Peripheral sensory terminal proteins in mouse plantar paw skin by TurboID labelling

Sensory neurons expressing TurboID under Advillin-Cre biotinylate proteins all the way out to their nerve endings in the skin. Plantar skin punches (epidermis and dermis) were taken from mice that had received biotin water for a week, and biotinylated proteins were captured on streptavidin. The comparison is with Cre-negative littermates, whose pull-downs carry only endogenous biotinylation. Nerve endings make up a very small part of skin, so the signal above background is expected to be limited.

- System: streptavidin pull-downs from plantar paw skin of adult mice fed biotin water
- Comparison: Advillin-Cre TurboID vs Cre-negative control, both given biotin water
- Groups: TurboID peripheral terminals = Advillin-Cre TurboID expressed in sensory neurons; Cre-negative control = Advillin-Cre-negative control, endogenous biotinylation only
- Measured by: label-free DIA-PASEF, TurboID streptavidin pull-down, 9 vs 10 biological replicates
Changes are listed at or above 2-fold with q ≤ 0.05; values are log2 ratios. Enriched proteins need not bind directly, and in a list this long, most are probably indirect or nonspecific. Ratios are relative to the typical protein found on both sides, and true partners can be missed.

Of 1127 proteins tested, 242 were enriched.

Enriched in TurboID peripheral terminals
- Advillin (Avil): +6.5, 9/9 agree
- RuvB-like 1 (Ruvbl1): +4.9, 8/8 agree
- Microtubule-associated protein 6 (Map6): +4.8, 9/9 agree
- Centrosomal protein of 170 kDa (Cep170): +4.8, 9/9 agree
- DENN domain-containing protein 4C (Dennd4c): +4.4, 5/5 agree
- Gamma-synuclein (Sncg): +4.3, 9/9 agree
- Band 4.1-like protein 3 (Epb41l3): +4.2, 9/9 agree
- Microtubule-associated protein 1B (Map1b): +4.1, 9/9 agree
- CLIP-associating protein 2 (Clasp2): +4.1, 9/9 agree
- A-kinase anchor protein 12 (Akap12): +3.9, 9/9 agree
- Neurofilament medium polypeptide (Nefm): +3.7, 9/9 agree
- Peripherin (Prph): +3.7, 9/9 agree
- Tubulin alpha-4A chain (Tuba4a): +3.6, 9/9 agree
- Neural cell adhesion molecule 1 (Ncam1): +3.3, 9/9 agree
- ADP/ATP translocase 1 (Slc25a4/Slc25a5): +3.1, 9/9 agree
- Beta-synuclein (Sncb): +3.0, 9/9 agree
- Annexin A11 (Anxa11): +2.8, 9/9 agree
- Tumor protein D52 (Tpd52): +2.7, 9/9 agree
- Mitogen-activated protein kinase 3 (Mapk3): +2.6, 9/9 agree
- Fructose-2,6-bisphosphatase TIGAR (Tigar): +2.6, 9/9 agree
- Microtubule-associated protein 1A (Map1a): +2.6, 9/9 agree
- Protein phosphatase 3 catalytic subunit alpha (Ppp3ca): +2.6, 9/9 agree
- Serine/threonine-protein kinase WNK1 (Wnk1): +2.5, 9/9 agree
- Cytoskeleton-associated protein 5 (Ckap5): +2.5, 9/9 agree
- Ras-related protein Rab-3C (Rab3c): +2.4, 9/9 agree
- Cytoplasmic dynein 1 light intermediate chain 1 (Dync1li1): +2.3, 9/9 agree
- Protein FAM114A2 (Fam114a2): +2.3, 9/9 agree
- von Willebrand factor A domain-containing protein 5A (Vwa5a): +2.3, 9/9 agree
- Reticulon-4 (Rtn4): +2.3, 9/9 agree
- Electron transfer flavoprotein subunit alpha, mitochondrial (Etfa): +2.3, 9/9 agree
- Ankyrin-3 (Ank3): +2.2, 9/9 agree
- Dynactin subunit 4 (Dctn4): +2.2, 9/9 agree
- Vesicle-fusing ATPase (Nsf): +2.1, 9/9 agree
- Bromodomain-containing protein 4 (Brd4): +2.1, 8/8 agree
- Dynactin subunit 2 (Dctn2): +2.1, 9/9 agree
- Septin-5 (Septin5): +2.0, 9/9 agree
- ADP/ATP translocase 2 (Slc25a5): +2.0, 9/9 agree
- Tubulin polymerization-promoting protein family member 3 (Tppp3): +2.0, 9/9 agree
- Sec1 family domain-containing protein 1 (Scfd1): +2.0, 9/9 agree
- Unconventional myosin-Ie (Myo1e): +1.9, 9/9 agree
- Neurofilament heavy polypeptide (Nefh): +1.9, 9/9 agree
- V-type proton ATPase catalytic subunit A (Atp6v1a): +1.9, 9/9 agree
- Paralemmin-1 (Palm): +1.9, 9/9 agree
- Dynamin-1-like protein (Dnm1l): +1.9, 9/9 agree
- Plastin-3 (Pls3): +1.8, 9/9 agree
- WD repeat domain phosphoinositide-interacting protein 2 (Wipi2): +1.8, 9/9 agree
- Cytoplasmic dynein 1 light intermediate chain 2 (Dync1li2): +1.8, 9/9 agree
- Extended synaptotagmin-1 (Esyt1): +1.8, 9/9 agree
- Plastin-2 (Lcp1): +1.8, 9/9 agree
- Calponin-3 (Cnn3): +1.8, 9/9 agree
- Dihydropyrimidinase-related protein 2 (Dpysl2): +1.7, 9/9 agree
- AP2-associated protein kinase 1 (Aak1): +1.7, 9/9 agree
- Anamorsin (Ciapin1): +1.7, 9/9 agree
- Protein-L-isoaspartate(D-aspartate) O-methyltransferase (Pcmt1): +1.6, 9/9 agree
- Activator of 90 kDa heat shock protein ATPase homolog 1 (Ahsa1): +1.6, 9/9 agree
- ADP-ribosylation factor GTPase-activating protein 2 (Arfgap2): +1.6, 9/9 agree
- Calmodulin-regulated spectrin-associated protein 3 (Camsap3): +1.6, 9/9 agree
- BAG family molecular chaperone regulator 3 (Bag3): +1.6, 9/9 agree
- AP-3 complex subunit sigma-1 (Ap3s1): +1.6, 9/9 agree
- Serine/threonine-protein kinase DCLK1 (Dclk1): +1.6, 9/9 agree
- Numb-like protein (Numbl): +1.6, 9/9 agree
- Nucleosome assembly protein 1-like 1 (Nap1l1): +1.6, 9/9 agree
- CD2-associated protein (Cd2ap): +1.5, 9/9 agree
- Tubulin alpha-1A chain (Tuba1a/Tuba1c): +1.5, 9/9 agree
- Far upstream element-binding protein 1 (Fubp1): +1.5, 9/9 agree
- Calmodulin-1 (Calm1/Calm2/Calm3): +1.5, 9/9 agree
- Annexin A6 (Anxa6): +1.5, 9/9 agree
- Band 4.1-like protein 1 (Epb41l1): +1.5, 9/9 agree
- RNA-binding protein EWS (Ewsr1): +1.4, 9/9 agree
- ADP-ribosylation factor-like protein 15 (Arl15): +1.4, 9/9 agree
- Cullin-4B (Cul4b): +1.4, 3/3 agree
- Rab GTPase-activating protein 1-like (Rabgap1l): +1.4, 9/9 agree
- Constitutive coactivator of PPAR-gamma-like protein 1 (FAM120A): +1.4, 9/9 agree
- Cysteine-rich protein 2 (Crip2): +1.4, 9/9 agree
- BCAS3 microtubule associated cell migration factor (Bcas3): +1.3, 9/9 agree
- Striatin (Strn): +1.3, 9/9 agree
- Dedicator of cytokinesis protein 7 (Dock7): +1.3, 9/9 agree
- 55 kDa erythrocyte membrane protein (Mpp1): +1.3, 9/9 agree
- Cingulin-like protein 1 (Cgnl1): +1.3, 8/8 agree
- Epidermal growth factor receptor substrate 15 (Eps15): +1.3, 9/9 agree
- 26S proteasome regulatory subunit 6A (Psmc3): +1.3, 9/9 agree
- Microtubule-associated protein 4 (Map4): +1.3, 9/9 agree
- Spectrin alpha chain, non-erythrocytic 1 (Sptan1): +1.3, 9/9 agree
- Sodium/potassium-transporting ATPase subunit alpha-1 (Atp1a1): +1.3, 9/9 agree
- Transcription factor JunD (Jund): +1.3, 9/9 agree
- Serine/threonine-protein kinase A-Raf (Araf): +1.3, 9/9 agree
- Extended synaptotagmin-2 (Esyt2): +1.3, 9/9 agree
- Pleckstrin homology-like domain family B member 1 (Phldb1): +1.3, 8/8 agree
- Alpha-adducin (Add1): +1.3, 9/9 agree
- AP-3 complex subunit delta-1 (Ap3d1): +1.3, 9/9 agree
- Rho GDP-dissociation inhibitor 1 (Arhgdia): +1.3, 9/9 agree
- Nuclear migration protein nudC (Nudc): +1.3, 9/9 agree
- 10 kDa heat shock protein, mitochondrial (Hspe1): +1.3, 9/9 agree
- FK506-binding protein 15 (Fkbp15): +1.2, 9/9 agree
- Receptor expression-enhancing protein 5 (Reep5): +1.2, 9/9 agree
- Sorbin and SH3 domain-containing protein 1 (Sorbs1): +1.2, 9/9 agree
- Ubiquitin carboxyl-terminal hydrolase 5 (Usp5): +1.2, 9/9 agree
- Ubiquitin carboxyl-terminal hydrolase MINDY-1 (Mindy1): +1.2, 9/9 agree
- ATPase WRNIP1 (Wrnip1): +1.2, 9/9 agree
- Vesicle-associated membrane protein-associated protein B (Vapb/Vapa): +1.2, 9/9 agree
- Phospholipase A-2-activating protein (Plaa): +1.2, 9/9 agree
- Calmodulin-like protein 3 (Calml3): +1.1, 9/9 agree
- Copine-3 (Cpne3): +1.1, 9/9 agree
- Thioredoxin (Txn): +1.1, 9/9 agree
- Synemin (Synm): +1.1, 9/9 agree
- T-complex protein 1 subunit alpha (Tcp1): +1.1, 9/9 agree
- Zinc finger protein 185 (Znf185): +1.1, 9/9 agree
- Tectonic-like complex member MKS1 (Mks1): +1.1, 9/9 agree
- Actin nucleation-promoting factor WASL (Wasl): +1.0, 9/9 agree
- Rho GTPase-activating protein 1 (Arhgap1): +1.0, 9/9 agree
- Protein-glutamine gamma-glutamyltransferase 2 (Tgm2): +1.0, 9/9 agree
- Developmentally-regulated GTP-binding protein 2 (Drg2): +1.0, 9/9 agree
- Serine/threonine-protein phosphatase PP1-alpha catalytic subunit (Ppp1ca): +1.0, 9/9 agree

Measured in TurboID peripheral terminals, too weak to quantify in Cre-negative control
- Zinc finger FYVE domain-containing protein 16 (Zfyve16): 9/9 replicates
- Microtubule-associated protein tau (Mapt): 9/9 replicates
- Reticulon-1 (Rtn1): 9/9 replicates
- Ankyrin-2 (Ank2): 9/9 replicates
- Protein LZIC (Lzic): 9/9 replicates
- PRA1 family protein 2 (Praf2): 9/9 replicates
- Protein RUFY3 (Rufy3): 9/9 replicates
- Reticulon-3 (Rtn3): 9/9 replicates
- Protein prune homolog 2 (Prune2): 9/9 replicates
- Beta-adducin (Add2): 9/9 replicates
- Protein 4.1 (Epb41/Epb41l3): 9/9 replicates
- Microtubule cross-linking factor 3 (Mtcl3): 9/9 replicates
- Calcium-dependent secretion activator 1 (Cadps): 9/9 replicates
- GTP-binding protein Di-Ras2 (Diras2): 9/9 replicates
- Cell cycle exit and neuronal differentiation protein 1 (Cend1): 9/9 replicates
- Beta-adrenergic receptor kinase 1 (Grk2): 9/9 replicates
- Protein TANC1 (Tanc1): 9/9 replicates
- Dematin (Dmtn): 9/9 replicates
- Rho GTPase-activating protein 21 (Arhgap21): 9/9 replicates
- Probable ATP-dependent RNA helicase DDX17 (Ddx17/Ddx5): 9/9 replicates
- Diacylglycerol kinase eta (Dgkh): 9/9 replicates
- Stromal membrane-associated protein 1 (Smap1): 9/9 replicates
- Ras-related protein Rab-3D (Rab3d/Rab3c): 9/9 replicates
- Heat shock protein 105 kDa (Hsph1): 8/9 replicates
- Glycogen phosphorylase, brain form (Pygb): 9/9 replicates
- cAMP-dependent protein kinase type II-beta regulatory subunit (Prkar2b): 9/9 replicates
- Complexin-1 (Cplx1): 9/9 replicates
- Dystonin (Dst): 9/9 replicates
- Mitochondrial import inner membrane translocase subunit TIM44 (Timm44): 9/9 replicates
- Protein S100-A6 (S100a6): 9/9 replicates
- Kinesin light chain 2 (Klc2): 9/9 replicates
- Endophilin-B2 (Sh3glb2): 9/9 replicates
- PHD finger protein 24 (Phf24): 9/9 replicates
- Protein numb homolog (Numb): 9/9 replicates
- Trafficking regulator of GLUT4 1 (Trarg1): 9/9 replicates
- Arf-GAP with SH3 domain, ANK repeat and PH domain-containing protein 1 (Asap1): 9/9 replicates
- Flotillin-2 (Flot2): 9/9 replicates
- Mitochondrial import receptor subunit TOM20 homolog (Tomm20): 9/9 replicates
- CDGSH iron-sulfur domain-containing protein 1 (Cisd1): 9/9 replicates
- Microtubule-associated protein RP/EB family member 1 (Mapre1): 9/9 replicates
- Stathmin (Stmn1): 9/9 replicates
- Calcium/calmodulin-dependent protein kinase type II subunit delta (Camk2d): 9/9 replicates
- Ankyrin-1 (Ank1): 9/9 replicates
- Tubulin beta-4A chain (Tubb4a): 9/9 replicates
- Neurofilament light polypeptide (Nefl): 9/9 replicates
- Gamma-aminobutyric acid type B receptor subunit 1 (Gabbr1): 9/9 replicates
- AP-3 complex subunit beta-2 (Ap3b2): 9/9 replicates
- Sodium channel protein type 11 subunit alpha (Scn11a): 9/9 replicates
- Syntaxin-binding protein 1 (Stxbp1): 9/9 replicates
- 1-phosphatidylinositol 4,5-bisphosphate phosphodiesterase beta-3 (Plcb3): 9/9 replicates
- C-terminal-binding protein 1 (Ctbp1): 8/9 replicates
- Diacylglycerol kinase iota (Dgki): 9/9 replicates
- Synapsin-1 (Syn1): 9/9 replicates
- Kinesin light chain 1 (Klc1): 9/9 replicates
- Protein kinase C and casein kinase substrate in neurons protein 1 (Pacsin1): 8/9 replicates
- Synaptosomal-associated protein 29 (Snap29): 9/9 replicates
- Rho GTPase-activating protein 17 (Arhgap17): 9/9 replicates
- E3 ubiquitin-protein ligase LRSAM1 (Lrsam1): 9/9 replicates
- AMP deaminase 2 (Ampd2): 9/9 replicates
- Glutaminase kidney isoform, mitochondrial (Gls): 9/9 replicates
- Flotillin-1 (Flot1): 9/9 replicates
- Keratin, type I cuticular Ha1 (Krt31): 9/9 replicates
- Very long-chain specific acyl-CoA dehydrogenase, mitochondrial (Acadvl): 9/9 replicates
- Tubulin beta-3 chain (Tubb3): 8/9 replicates
- Katanin p60 ATPase-containing subunit A-like 1 (Katnal1): 9/9 replicates
- Actin-binding LIM protein 2 (Ablim2): 9/9 replicates
- Guanine nucleotide-binding protein G(o) subunit alpha (Gnao1): 9/9 replicates
- Endoplasmic reticulum junction formation protein lunapark (Lnpk): 9/9 replicates
- Transient receptor potential cation channel subfamily V member 1 (Trpv1): 9/9 replicates
- Synaptosomal-associated protein 25 (Snap25): 9/9 replicates
- Mitochondrial outer membrane protein SLC25A46 (Slc25a46): 9/9 replicates
- Synaptobrevin homolog YKT6 (Ykt6): 9/9 replicates
- Diacylglycerol kinase zeta (Dgkz): 9/9 replicates
- Rho guanine nucleotide exchange factor 18 (Arhgef18): 8/9 replicates
- Nuclear receptor coactivator 7 (Ncoa7): 9/9 replicates
- Ribosomal protein S6 kinase alpha-3 (Rps6ka3): 9/9 replicates
- Clathrin coat assembly protein AP180 (Snap91): 9/9 replicates
- Signal transducer and activator of transcription 3 (Stat3): 9/9 replicates
- Hsp90 co-chaperone Cdc37 (Cdc37): 9/9 replicates
- Autophagy-related protein 2 homolog B (Atg2b): 9/9 replicates
- Rho GTPase-activating protein 44 (Arhgap44): 9/9 replicates
- Active breakpoint cluster region-related protein (Abr): 9/9 replicates
- Prominin-2 (Prom2): 8/9 replicates
- Dihydrolipoyl dehydrogenase, mitochondrial (Dld): 9/9 replicates
- Membrane-associated guanylate kinase, WW and PDZ domain-containing protein 3 (Magi3): 9/9 replicates
- RUN and FYVE domain-containing protein 2 (Rufy2): 9/9 replicates
- Zinc finger C2HC domain-containing protein 1A (Zc2hc1a): 9/9 replicates
- Cell adhesion molecule 1 (Cadm1): 9/9 replicates
- Nucleoside diphosphate kinase A (Nme1/Nme2): 9/9 replicates
- Protein kinase C delta type (Prkcd): 9/9 replicates
- Ras-related protein Rab-6B (Rab6b): 9/9 replicates
- Ubiquitin carboxyl-terminal hydrolase 14 (Usp14): 9/9 replicates
- Clathrin light chain B (Cltb): 9/9 replicates
- [F-actin]-monooxygenase MICAL1 (Mical1): 9/9 replicates
- Caskin-1 (Caskin1): 9/9 replicates
- RalBP1-associated Eps domain-containing protein 2 (Reps2): 9/9 replicates
- Phospholipase DDHD1 (Ddhd1): 9/9 replicates
- Synaptophysin (Syp): 8/9 replicates
- Actin-related protein 2/3 complex subunit 2 (Arpc2): 9/9 replicates
- Rho GTPase-activating protein 28 (Arhgap28): 9/9 replicates
- Brain acid soluble protein 1 (Basp1): 9/9 replicates
- Glycogen synthase kinase-3 beta (Gsk3b): 9/9 replicates
- Keratin, type I cytoskeletal 20 (Krt20): 9/9 replicates
- Oxysterol-binding protein-related protein 3 (Osbpl3): 9/9 replicates
- Formin-binding protein 1-like (Fnbp1l): 9/9 replicates
- Amphiphysin (Amph): 9/9 replicates
- Phagosome assembly factor 1 (Phaf1): 9/9 replicates
- WD repeat-containing protein 44 (Wdr44): 9/9 replicates
- Coiled-coil domain-containing protein 22 (Ccdc22): 9/9 replicates
- Citramalyl-CoA lyase, mitochondrial (Clybl): 9/9 replicates
- La-related protein 1 (Larp1): 9/9 replicates
- Synaptojanin-1 (Synj1): 9/9 replicates
- Echinoderm microtubule-associated protein-like 1 (Eml1): 9/9 replicates
- Protein SGT1 homolog (Sugt1): 9/9 replicates
- MAP kinase-activating death domain protein (Madd): 9/9 replicates
- EH domain-binding protein 1 (Ehbp1): 9/9 replicates
- Tropomodulin-2 (Tmod2): 9/9 replicates
- Brefeldin A-inhibited guanine nucleotide-exchange protein 2 (Arfgef2/Arfgef1): 9/9 replicates
- Tropomodulin-1 (Tmod1): 9/9 replicates
- Dedicator of cytokinesis protein 11 (Dock11): 9/9 replicates
- Secernin-3 (Scrn3): 9/9 replicates
- 26S proteasome non-ATPase regulatory subunit 14 (Psmd14): 9/9 replicates
- Regulator of G-protein signaling 3 (Rgs3): 9/9 replicates
- WD repeat-containing protein 7 (Wdr7): 9/9 replicates
- Cytochrome b-c1 complex subunit 2, mitochondrial (Uqcrc2): 9/9 replicates
- Peptidyl-prolyl cis-trans isomerase D (Ppid): 9/9 replicates
- Bridge-like lipid transfer protein family member 3B (Bltp3b): 9/9 replicates
- Myc box-dependent-interacting protein 1 (Bin1): 9/9 replicates
- Sorting nexin-1 (Snx1): 9/9 replicates

Advillin leads by a wide margin. Other enriched proteins include neuronal cytoskeletal proteins such as neurofilaments M and H, peripherin and MAP1B, as well as gamma- and beta-synuclein, consistent with capture from sensory fibres in the skin. Enrichment reflects labelling and capture, not abundance.